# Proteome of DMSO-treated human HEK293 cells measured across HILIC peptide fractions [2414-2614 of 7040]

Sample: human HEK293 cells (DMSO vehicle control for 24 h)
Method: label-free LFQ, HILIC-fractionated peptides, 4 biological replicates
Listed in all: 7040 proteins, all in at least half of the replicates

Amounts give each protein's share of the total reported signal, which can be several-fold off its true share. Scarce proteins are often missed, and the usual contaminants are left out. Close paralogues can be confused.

2414. GDP-L-fucose synthase (GFUS); 56 ppm
2415. N-acetyl-D-glucosamine kinase (NAGK); 56 ppm
2416. ATP-dependent RNA helicase SUPV3L1, mitochondrial (SUPV3L1); 56 ppm
2417. EKC/KEOPS complex subunit LAGE3 (LAGE3); 56 ppm
2418. Nucleoporin Nup37 (NUP37); 56 ppm
2419. CD166 antigen (ALCAM); 56 ppm
2420. RNA polymerase-associated protein RTF1 homolog (RTF1); 56 ppm
2421. mRNA-capping enzyme (RNGTT); 56 ppm
2422. ATPase WRNIP1 (WRNIP1); 56 ppm
2423. WD repeat-containing protein 5 (WDR5); 56 ppm
2424. Leucine-rich repeat-containing protein 40 (LRRC40); 55 ppm
2425. Peroxiredoxin-like 2A (PRXL2A); 55 ppm
2426. Beta-centractin (ACTR1B); 55 ppm
2427. Cathepsin B (CTSB); 55 ppm
2428. Cytoskeleton-associated protein 2 (CKAP2); 55 ppm
2429. 3-ketoacyl-CoA thiolase, peroxisomal (ACAA1); 55 ppm
2430. HIG1 domain family member 1A, mitochondrial (HIGD1A); 55 ppm
2431. mRNA cap guanine-N(7) methyltransferase (RNMT); 55 ppm
2432. Tumor susceptibility gene 101 protein (TSG101); 55 ppm
2433. Oxaloacetate tautomerase FAHD2A, mitochondrial (FAHD2A); 55 ppm
2434. Centrosome-associated protein ALMS1 (ALMS1); 55 ppm
2435. Protein SREK1IP1 (SREK1IP1); 55 ppm
2436. Pre-mRNA-splicing factor CWC22 homolog (CWC22); 55 ppm
2437. Cystathionine beta-synthase (CBS); 55 ppm
2438. DNA-directed RNA polymerases I, II, and III subunit RPABC4 (POLR2K); 55 ppm, detected in 3 of 4
2439. CCR4-NOT transcription complex subunit 2 (CNOT2); 55 ppm
2440. RAB7A-interacting MON1-CCZ1 complex subunit 1 (RIMOC1); 55 ppm
2441. Cytochrome b-c1 complex subunit 6, mitochondrial (UQCRH); 55 ppm
2442. Large ribosomal subunit protein uL24m (MRPL24); 55 ppm
2443. Neurolysin, mitochondrial (NLN); 55 ppm
2444. Electrogenic aspartate/glutamate antiporter SLC25A12, mitochondrial (SLC25A12); 55 ppm
2445. Isovaleryl-CoA dehydrogenase, mitochondrial (IVD); 55 ppm
2446. DNA-directed RNA polymerase I subunit RPA2 (POLR1B); 55 ppm
2447. Septin-10 (SEPTIN10); 55 ppm
2448. Pericentrin (PCNT); 55 ppm
2449. GTP:AMP phosphotransferase AK3, mitochondrial (AK3); 55 ppm
2450. Serine/threonine-protein phosphatase 2A activator (PTPA); 55 ppm
2451. Cation-dependent mannose-6-phosphate receptor (M6PR); 55 ppm
2452. Chromodomain-helicase-DNA-binding protein 1 (CHD1); 55 ppm
2453. A-kinase anchor protein 8-like (AKAP8L); 54 ppm
2454. Zinc finger protein 638 (ZNF638); 54 ppm
2455. Ankyrin-3 (ANK3); 54 ppm
2456. Actin-related protein 2/3 complex subunit 5-like protein (ARPC5L); 54 ppm
2457. Large ribosomal subunit protein uL13m (MRPL13); 54 ppm
2458. AMP deaminase 2 (AMPD2); 54 ppm
2459. Clathrin light chain B (CLTB); 54 ppm
2460. Choline-phosphate cytidylyltransferase A (PCYT1A); 54 ppm
2461. CD44 antigen (CD44); 54 ppm, detected in 3 of 4
2462. Interferon-related developmental regulator 2 (IFRD2); 54 ppm, detected in 3 of 4
2463. eIF-2-alpha kinase GCN2 (EIF2AK4); 54 ppm, detected in 3 of 4
2464. Histone acetyltransferase p300 (EP300); 54 ppm
2465. Vitamin K epoxide reductase complex subunit 1 (VKORC1); 54 ppm
2466. Protein FAM114A2 (FAM114A2); 54 ppm
2467. Cyclin-dependent kinases regulatory subunit 2 (CKS2); 54 ppm
2468. Beta-arrestin-2 (ARRB2); 54 ppm
2469. Protein jagunal homolog 1 (JAGN1); 54 ppm
2470. Nucleoporin SEH1 (SEH1L); 54 ppm
2471. Ribosomal biogenesis protein LAS1L (LAS1L); 54 ppm
2472. Dual E2 ubiquitin-conjugating enzyme/E3 ubiquitin-protein ligase BIRC6 (BIRC6); 54 ppm
2473. Mitochondrial import receptor subunit TOM7 homolog (TOMM7); 54 ppm, detected in 3 of 4
2474. Leucine-rich repeat-containing protein 41 (LRRC41); 53 ppm
2475. NADH dehydrogenase [ubiquinone] 1 alpha subcomplex subunit 6 (NDUFA6); 53 ppm
2476. Thioredoxin domain-containing protein 9 (TXNDC9); 53 ppm
2477. ATP synthase F(0) complex subunit j, mitochondrial (ATP5MJ); 53 ppm
2478. E3 ubiquitin-protein ligase RNF213 (RNF213); 53 ppm
2479. Protein TASOR (TASOR); 53 ppm
2480. E3 ubiquitin-protein ligase ZNF598 (ZNF598); 53 ppm
2481. ATP-dependent zinc metalloprotease YME1L1 (YME1L1); 53 ppm
2482. Ribosome quality control complex subunit TCF25 (TCF25); 53 ppm
2483. STAM-binding protein (STAMBP); 53 ppm
2484. CD276 antigen (CD276); 53 ppm
2485. Peptidylprolyl isomerase domain and WD repeat-containing protein 1 (PPWD1); 53 ppm
2486. Thymosin beta-4 (TMSB4X); 53 ppm, detected in 2 of 4
2487. Cyclin-dependent kinase 5 (CDK5); 53 ppm
2488. Nuclear pore complex protein Nup85 (NUP85); 53 ppm
2489. Lariat debranching enzyme (DBR1); 53 ppm
2490. RalBP1-associated Eps domain-containing protein 1 (REPS1); 53 ppm
2491. Rab3 GTPase-activating protein catalytic subunit (RAB3GAP1); 53 ppm
2492. Gem-associated protein 6 (GEMIN6); 53 ppm
2493. Chromosome-associated kinesin KIF4A (KIF4A); 53 ppm
2494. Large ribosomal subunit protein mL66 (MRPS18A); 53 ppm
2495. THO complex subunit 5 (THOC5); 53 ppm
2496. Large ribosomal subunit protein uL10m (MRPL10); 53 ppm
2497. Junctional cadherin 5-associated protein (JCAD); 53 ppm, detected in 3 of 4
2498. DDB1- and CUL4-associated factor 7 (DCAF7); 53 ppm
2499. Cytochrome c oxidase assembly factor 7 (COA7); 53 ppm
2500. Tuftelin-interacting protein 11 (TFIP11); 53 ppm
2501. Chromatin assembly factor 1 subunit B (CHAF1B); 53 ppm
2502. Polypeptide N-acetylgalactosaminyltransferase 2 (GALNT2); 52 ppm
2503. Sorting nexin-27 (SNX27); 52 ppm
2504. Small glutamine-rich tetratricopeptide repeat-containing protein beta (SGTB); 52 ppm
2505. Retinol dehydrogenase 11 (RDH11); 52 ppm
2506. Partitioning defective 3 homolog (PARD3); 52 ppm
2507. THO complex subunit 6 (THOC6); 52 ppm
2508. Protein arginine N-methyltransferase 3 (PRMT3); 52 ppm
2509. Molybdopterin synthase catalytic subunit (MOCS2); 52 ppm
2510. Zyxin (ZYX); 52 ppm
2511. Rab3 GTPase-activating protein non-catalytic subunit (RAB3GAP2); 52 ppm
2512. GEL complex subunit OPTI (RAB5IF); 52 ppm, detected in 2 of 4
2513. Fructose-2,6-bisphosphatase TIGAR (TIGAR); 52 ppm
2514. ATP-dependent RNA helicase DHX8 (DHX8); 52 ppm
2515. Ankyrin repeat domain-containing protein 17 (ANKRD17); 52 ppm
2516. High mobility group protein 20A (HMG20A); 52 ppm
2517. Septin-6 (SEPTIN6); 52 ppm
2518. General transcription factor 3C polypeptide 4 (GTF3C4); 52 ppm
2519. Nitric oxide-associated protein 1 (NOA1); 52 ppm
2520. Stromal membrane-associated protein 1 (SMAP1); 52 ppm
2521. Glycogen debranching enzyme (AGL); 52 ppm
2522. Origin recognition complex subunit 3 (ORC3); 52 ppm
2523. Pre-mRNA-processing factor 17 (CDC40); 52 ppm
2524. Serine/threonine-protein kinase LMTK2 (LMTK2); 52 ppm, detected in 3 of 4
2525. RNA 3'-terminal phosphate cyclase-like protein (RCL1); 52 ppm
2526. Bifunctional 3'-5' exonuclease/ATP-dependent helicase WRN (WRN); 52 ppm
2527. Medium-chain specific acyl-CoA dehydrogenase, mitochondrial (ACADM); 52 ppm
2528. Esterase OVCA2 (OVCA2); 52 ppm
2529. D-aminoacyl-tRNA deacylase 1 (DTD1); 52 ppm
2530. Signal peptidase complex subunit 3 (SPCS3); 52 ppm
2531. tRNA N6-adenosine threonylcarbamoyltransferase (OSGEP); 52 ppm
2532. Zinc finger matrin-type protein 2 (ZMAT2); 52 ppm
2533. Rho guanine nucleotide exchange factor 7 (ARHGEF7); 51 ppm
2534. Histone H3.1 (H3C1/H3-4/H3-5); 51 ppm
2535. Probable ATP-dependent RNA helicase DDX41 (DDX41); 51 ppm
2536. WD repeat-containing protein 70 (WDR70); 51 ppm
2537. Thyroid receptor-interacting protein 6 (TRIP6); 51 ppm
2538. Guanine nucleotide-binding protein G(I)/G(S)/G(O) subunit gamma-12 (GNG12); 51 ppm
2539. Catenin alpha-2 (CTNNA2); 51 ppm
2540. RNA-binding protein 33 (RBM33); 51 ppm
2541. NEDD8 ultimate buster 1 (NUB1); 51 ppm
2542. Uncharacterized protein KIAA2013 (KIAA2013); 51 ppm
2543. Calpain-1 catalytic subunit (CAPN1); 51 ppm
2544. Mannose-1-phosphate guanylyltransferase catalytic subunit beta (GMPPB); 51 ppm
2545. Solute carrier family 35 member E1 (SLC35E1); 51 ppm
2546. FAD-dependent oxidoreductase domain-containing protein 1 (FOXRED1); 51 ppm
2547. Nucleosome-remodeling factor subunit BPTF (BPTF); 51 ppm
2548. Centrosomal protein of 170 kDa (CEP170); 51 ppm
2549. Reticulophagy regulator 3 (RETREG3); 51 ppm
2550. ADP-ribosylation factor GTPase-activating protein 2 (ARFGAP2); 51 ppm
2551. Inhibitor of nuclear factor kappa-B kinase subunit alpha (CHUK); 51 ppm
2552. CDK5 regulatory subunit-associated protein 3 (CDK5RAP3); 51 ppm
2553. Eukaryotic translation initiation factor 4E type 2 (EIF4E2); 51 ppm
2554. 2,4-dienoyl-CoA reductase [(3E)-enoyl-CoA-producing], mitochondrial (DECR1); 51 ppm
2555. Coiled-coil domain-containing protein 6 (CCDC6); 51 ppm
2556. Exportin-7 (XPO7); 51 ppm
2557. Acylamino-acid-releasing enzyme (APEH); 51 ppm
2558. NADH dehydrogenase [ubiquinone] 1 beta subcomplex subunit 3 (NDUFB3); 51 ppm
2559. DNA-directed RNA polymerases I and III subunit RPAC2 (POLR1D); 51 ppm
2560. T-complex protein 1 subunit zeta-2 (CCT6B); 51 ppm, detected in 3 of 4
2561. Tetratricopeptide repeat protein 33 (TTC33); 51 ppm
2562. Polypyrimidine tract-binding protein 3 (PTBP3); 51 ppm
2563. La-related protein 4 (LARP4); 50 ppm
2564. Uncharacterized protein KIAA1671 (KIAA1671); 50 ppm
2565. Serine/threonine-protein kinase N2 (PKN2); 50 ppm
2566. V-type proton ATPase subunit C 1 (ATP6V1C1); 50 ppm
2567. Msx2-interacting protein (SPEN); 50 ppm
2568. Microsomal glutathione S-transferase 2 (MGST2); 50 ppm, detected in 3 of 4
2569. Trafficking protein particle complex subunit 3 (TRAPPC3); 50 ppm
2570. 18S rRNA (guanine-N(7))-methyltransferase (BUD23); 50 ppm
2571. Ubiquitin carboxyl-terminal hydrolase 38 (USP38); 50 ppm
2572. Serine protease HTRA2, mitochondrial (HTRA2); 50 ppm
2573. rRNA methyltransferase 3, mitochondrial (MRM3); 50 ppm
2574. UBX domain-containing protein 7 (UBXN7); 50 ppm
2575. Ras-associated and pleckstrin homology domains-containing protein 1 (RAPH1); 50 ppm
2576. Cyclin-T1 (CCNT1); 50 ppm
2577. Vasodilator-stimulated phosphoprotein (VASP); 50 ppm
2578. Ras-related protein Rab-23 (RAB23); 50 ppm
2579. Ankyrin-2 (ANK2); 50 ppm
2580. COMM domain-containing protein 3 (COMMD3); 50 ppm
2581. WD repeat-containing protein 48 (WDR48); 50 ppm
2582. Ubiquitin recognition factor in ER-associated degradation protein 1 (UFD1); 50 ppm
2583. CLIP-associating protein 2 (CLASP2); 50 ppm
2584. Long-chain fatty acid transport protein 2 (SLC27A2); 50 ppm
2585. Dynein light chain Tctex-type 1 (DYNLT1); 50 ppm
2586. Actin nucleation-promoting factor WASL (WASL); 50 ppm
2587. EH domain-containing protein 4 (EHD4); 50 ppm
2588. Dual specificity mitogen-activated protein kinase kinase 3 (MAP2K3); 50 ppm
2589. Rap1 GTPase-GDP dissociation stimulator 1 (RAP1GDS1); 50 ppm
2590. 5'-3' exonuclease PLD3 (PLD3); 49 ppm
2591. Inverted formin-2 (INF2); 49 ppm
2592. Unconventional myosin-Va (MYO5A); 49 ppm
2593. Interferon regulatory factor 2-binding protein 1 (IRF2BP1); 49 ppm
2594. Structural maintenance of chromosomes protein 1B (SMC1B); 49 ppm
2595. ELMO domain-containing protein 2 (ELMOD2); 49 ppm
2596. Cyclin-dependent kinase 9 (CDK9); 49 ppm
2597. [F-actin]-monooxygenase MICAL2 (MICAL2); 49 ppm, detected in 2 of 4
2598. Zinc finger protein 703 (ZNF703); 49 ppm
2599. MORF4 family-associated protein 1 (MRFAP1); 49 ppm
2600. m7GpppX diphosphatase (DCPS); 49 ppm
2601. Active regulator of SIRT1 (RPS19BP1); 49 ppm
2602. ADP-ribosylation factor-like protein 2-binding protein (ARL2BP); 49 ppm
2603. Omega-amidase NIT2 (NIT2); 49 ppm
2604. Large ribosomal subunit protein uL22m (MRPL22); 49 ppm
2605. Proteasome assembly chaperone 3 (PSMG3); 49 ppm
2606. THUMP domain-containing protein 1 (THUMPD1); 49 ppm
2607. Prostaglandin F2 receptor negative regulator (PTGFRN); 49 ppm
2608. SR-related and CTD-associated factor 8 (SCAF8); 49 ppm
2609. Exosome complex component RRP43 (EXOSC8); 49 ppm
2610. Reticulocalbin-2 (RCN2); 49 ppm
2611. Dehydrogenase/reductase SDR family member 7B (DHRS7B); 49 ppm
2612. Guanine nucleotide-binding protein-like 1 (GNL1); 49 ppm
2613. Acyl-coenzyme A thioesterase 13 (ACOT13); 49 ppm
2614. Zinc finger protein 324A (ZNF324); 49 ppm